== Atp5i ATP synthase, H+ transporting, mitochondrial Fo complex, subunit E in Rattus norvegicus ==

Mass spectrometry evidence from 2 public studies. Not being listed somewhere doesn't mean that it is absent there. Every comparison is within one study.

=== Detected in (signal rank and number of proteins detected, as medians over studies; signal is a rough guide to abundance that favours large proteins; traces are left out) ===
• left ventricle; no. 130 of 5400 (1 study)
• right ventricle; no. 140 of 5300 (1 study)
• right atrium; no. 260 of 5700 (1 study)
• left atrium; no. 280 of 5600 (1 study)

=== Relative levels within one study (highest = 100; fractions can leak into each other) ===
• left ventricle 100, right ventricle 91, left atrium 33, right atrium 32

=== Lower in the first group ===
• neonatal rat ventricular myocytes in culture | Tbx18 transduction vs GFP transduction | 1.4× (n=5)

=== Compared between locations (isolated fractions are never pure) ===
• heart tissue of rats | left atrium vs left ventricle | 3× lower (n=3)
• heart tissue of rats | right atrium vs right ventricle | 2.8× lower (n=3)